**Toxoplasma gondii TGGT1_261570 ribosomal protein RPL7A**

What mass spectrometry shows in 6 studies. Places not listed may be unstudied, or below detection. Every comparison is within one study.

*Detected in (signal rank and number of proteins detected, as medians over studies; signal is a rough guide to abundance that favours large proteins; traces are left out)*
- tachyzoites  rank 99 of 4400 (3 studies, 61 to 450)
- cultured cells  rank 110 of 2600 (1 study)

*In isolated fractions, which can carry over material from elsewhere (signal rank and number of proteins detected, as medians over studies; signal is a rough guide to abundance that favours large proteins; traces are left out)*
- tachyzoites, cytoskeleton  rank 79 of 980 (1 study)

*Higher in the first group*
- Toxoplasma gondii infection vs uninfected — cultured human cells — quantified only in infected (n=6)